Title: Sus scrofa SNRPD1 (Small nuclear ribonucleoprotein Sm D1) [F2Z5G9]

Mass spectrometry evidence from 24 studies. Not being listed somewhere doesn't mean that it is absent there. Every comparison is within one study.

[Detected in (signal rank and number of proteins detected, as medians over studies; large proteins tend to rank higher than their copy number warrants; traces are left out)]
• cecum — rank 430 of 3500 (1 study)
• peripheral blood mononuclear cells — rank 500 of 2800 (1 study)
• stomach fundus — rank 460 of 2400 (1 study)
• ileum — rank 560 of 3300 (1 study)
• stomach pylorus — rank 610 of 3000 (1 study)
• vocal fold — rank 490 of 1600 (1 study)
• jejunum — rank 750 of 3500 (1 study)
• proximal colon — rank 760 of 3500 (1 study)
• duodenum — rank 800 of 3500 (1 study)
• glomerulus — rank 510 of 1400 (1 study)
• distal colon — rank 800 of 3200 (1 study)
• pancreas — rank 1200 of 6500 (2 studies, 900 to 1500)
• liver — rank 1200 of 3700 (2 studies, 1100 to 1200)
• heart left ventricle — rank 1200 of 3500 (1 study)
• pancreatic ductal organoids — rank 1800 of 8300 (1 study)
• IPEC-J2 cells (Sus scrofa with Salmonella enterica) — rank 940 of 2100 (1 study)
• granulosa cells — rank 1200 of 3100 (1 study)
• airway leukocytes — rank 1100 of 2400 (1 study)
• lung lower lobe — rank 1500 of 3200 (1 study)
• longissimus dorsi muscle — rank 2000 of 5100 (1 study)
• lung upper lobe — rank 1600 of 2900 (1 study)
• kidney — rank 1700 of 3300 (1 study)
• lung — rank 1600 of 2800 (2 studies, 410 to 2800)
• lung — rank 2000 of 4200 (2 studies, 1600 to 2400)
• breast — rank 1500 of 2200 (1 study)
• caudate nucleus — rank 2600 of 5100 (1 study)
• cerebral cortex — rank 2700 of 4600 (1 study)
• anterior pituitary cells — rank 3500 of 6400 (1 study)
• pituitary gland — rank 4000 of 6400 (1 study)

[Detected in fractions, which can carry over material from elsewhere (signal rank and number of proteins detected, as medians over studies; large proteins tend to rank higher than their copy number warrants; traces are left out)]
• stomach, decellularized extracellular matrix — rank 100 of 660 (1 study)
• small intestine, decellularized extracellular matrix — rank 120 of 730 (1 study)

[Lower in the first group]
• 6 months vs 0 months old, large-body Lijiang pigs, in longissimus dorsi muscle of large-body Lijiang pigs: 2.5× (n=3)
• 6 months vs 0 months old, small-body Lijiang pigs, in longissimus dorsi muscle of small-body Lijiang pigs: 2.3× (n=3)